# Ptges2, Prostaglandin E synthase 2, Rattus norvegicus

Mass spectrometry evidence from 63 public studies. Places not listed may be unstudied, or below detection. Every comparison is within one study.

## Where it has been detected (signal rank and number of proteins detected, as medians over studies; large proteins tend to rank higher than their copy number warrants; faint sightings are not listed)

* left ventricle [rank 410 of 5400 (1 study)]
* right ventricle [rank 510 of 5300 (1 study)]
* heart left ventricle [rank 580 of 3300 (4 studies, 270 to 800)]
* left atrium [rank 850 of 5600 (1 study)]
* right atrium [rank 900 of 5700 (1 study)]
* heart [rank 690 of 3200 (10 studies, middle half 500 to 740)]
* spinal cord [rank 1100 of 6700 (2 studies, 890 to 1300)]
* kidney tubules [rank 1000 of 5900 (1 study)]
* frontal cortex [rank 1200 of 5800 (2 studies, 1200 to 1300)]
* atrial cardiomyocytes [rank 1100 of 4400 (1 study)]
* kidney [rank 1600 of 7600 (2 studies, 1300 to 1900)]
* neurointermediate lobe of pituitary [rank 1600 of 7400 (2 studies, 1500 to 1700)]
* glomerulus [rank 1600 of 6200 (1 study)]
* cardiomyocytes [rank 1500 of 4000 (3 studies, 1200 to 1800)]
* INS-1E cells [rank 2400 of 10000 (1 study)]
* liver [rank 1400 of 3700 (7 studies, 810 to 2000)]
* cochlea [rank 1100 of 2000 (1 study)]
* hippocampus [rank 2000 of 4800 (7 studies, 1800 to 3200)]
* Sertoli cells [rank 1900 of 4400 (1 study)]
* brain [rank 2200 of 5700 (2 studies, 1700 to 2700)]
* medial prefrontal cortex [rank 2000 of 4500 (1 study)]
* cerebral cortex [rank 1900 of 3900 (1 study)]
* primary hepatocytes [rank 1400 of 2200 (1 study)]
* INS-1 cells [rank 2300 of 5000 (1 study)]
* cardiomyocyte-neuron co-culture [rank 1700 of 2500 (1 study)]
* neocortex [rank 1900 of 3300 (1 study)]
* cortical neurons [rank 2400 of 4700 (1 study)]
* prostate [rank 2200 of 3900 (1 study)]
* nucleus accumbens [rank 2800 of 5900 (2 studies, 1800 to 3800)]
* primitive heart tube [rank 3200 of 7100 (1 study)]
* cerebellum molecular layer [rank 2800 of 5100 (1 study)]
* R28 cells [rank 2500 of 4200 (1 study)]
* cerebellar white matter [rank 2800 of 4900 (1 study)]
* bone marrow mesenchymal stromal cells [rank 3400 of 7300 (1 study)]
* RCS cells [rank 2300 of 3400 (1 study)]
* heart primordium [rank 4100 of 7200 (1 study)]
* cultured neuronal cells [rank 3900 of 6300 (1 study)]
* NR8383 cells [rank 4100 of 6000 (1 study)]

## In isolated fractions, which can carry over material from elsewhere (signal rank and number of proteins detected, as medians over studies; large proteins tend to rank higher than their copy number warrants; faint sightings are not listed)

* right ventricle, mitochondria [rank 230 of 2500 (1 study)]
* frontal cortex, synaptosomes [rank 790 of 6700 (1 study)]
* INS-1E cells, membranes [rank 1300 of 9300 (1 study)]

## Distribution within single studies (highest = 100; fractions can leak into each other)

* left ventricle 100, right ventricle 77, right atrium 29, left atrium 28
* angiotumoroids 100, microvascular fragment spheroids 50, tumor cell spheroids 46
* fractions of INS-1E cells: membranes 100, whole 52, nucleus 29

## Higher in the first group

* angiotumoroid (tumor cells plus microvascular fragments) vs tumor cell spheroid [angiotumoroids of primary rat breast tumor cells co-cultured with adipose-derived microvascular fragments in low-attachment culture vs spheroids of primary rat breast tumor cells grown in low-attachment culture]: 1.9x (n=4)
* angiotumoroid (tumor cells plus microvascular fragments) vs microvascular fragment spheroid [angiotumoroids of primary rat breast tumor cells co-cultured with adipose-derived microvascular fragments in low-attachment culture vs spheroids of rat adipose-derived microvascular fragments grown in low-attachment culture]: 1.9x (n=4)
* thapsigargin 200 nM (24 h) vs untreated [rat INS-1E insulinoma cells]: 2.2x (n=2)

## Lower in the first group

* myocardial infarction vs sham operation, 15 days after operation [heart tissue of rats]: 1.8x (n=3)
* Tbx18 transduction vs GFP transduction [neonatal rat ventricular myocytes in culture]: 1.5x (n=5)

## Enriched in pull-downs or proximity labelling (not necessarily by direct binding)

* UV crosslinking vs no UV, after pacSph labelling [streptavidin pull-downs of pacSph-labelled sphingolipid-protein complexes from Sgpl1-knockout rat Ins1E cells]: 4.4x (n=4, technical repeats)

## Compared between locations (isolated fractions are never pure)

* cardiac fibroblasts vs cardiomyocytes [Rattus norvegicus]: 2.6x lower (n=3)
* membrane fraction vs total lysate [Rattus norvegicus INS-1E cells]: 1.6x higher (n=3)
* nucleus vs total lysate [Rattus norvegicus INS-1E cells]: 1.9x lower (n=3)
* tubules vs glomeruli, after ex vivo perifusion [Rattus norvegicus]: 2.1x higher (n=3)
* left atrium vs left ventricle [heart tissue of rats]: 3.3x lower (n=3)
* right atrium vs right ventricle [heart tissue of rats]: 2.7x lower (n=3)